Caenorhabditis elegans egl-3, Neuroendocrine convertase 2

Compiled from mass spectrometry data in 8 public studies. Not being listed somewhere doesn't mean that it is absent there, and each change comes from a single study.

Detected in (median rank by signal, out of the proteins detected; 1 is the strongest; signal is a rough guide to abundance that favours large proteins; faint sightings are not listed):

• dauer larva	#1600 of 3100 (1 study)
• whole animal	#2300 of 4300 (1 study)
• young adult	#2900 of 5200 (2 studies, 2300 to 3400)
• whole organism	#3100 of 5100 (2 studies, 3000 to 3100)
• L4 larva	#3500 of 6000 (1 study)

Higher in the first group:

• whole adult C. elegans worms | day 5 vs day 1 of adulthood, wild type | 2.2-fold (n=4)

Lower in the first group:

• 1-day-old adult Caenorhabditis elegans sek-1 mutant worms | cisplatin (300 ug/ml, 6 h) vs untreated, in sek-1 mutants | 1.5-fold (n=4)